## THI1, Thiamine thiazole synthase, chloroplastic in Oryza sativa [Q7XXS4]

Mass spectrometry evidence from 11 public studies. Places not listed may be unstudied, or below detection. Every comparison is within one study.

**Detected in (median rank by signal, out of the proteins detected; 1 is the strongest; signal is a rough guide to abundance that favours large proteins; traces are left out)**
  leaf (Oryza sativa with Schizotetranychus oryzae) | #120 of 510 (1 study)
  leaf | #390 of 4500 (8 studies, middle half 220 to 570)
  leaf (Oryza sativa with Magnaporthe oryzae) | #470 of 2300 (1 study)
  anther | #460 of 1600 (1 study)
  shoot | #1300 of 4300 (1 study)
  shoot (Oryza sativa with Rhizoctonia solani) | #1300 of 4300 (1 study)
  seedling | #2500 of 4200 (1 study)
  seed | #3800 of 6000 (1 study)

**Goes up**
  leaves of greenhouse-grown Oryza sativa cv. Nipponbare plants | Schizotetranychus oryzae infestation vs control | 2.3-fold (n=3)

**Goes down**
  leaves of two-week-old hydroponically grown rice plants | 150 mM NaCl (12 h) vs untreated | 2-fold (n=3)

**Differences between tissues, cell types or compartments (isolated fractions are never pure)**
  Oryza sativa | seed vs leaf | 7.2-fold lower (n=3)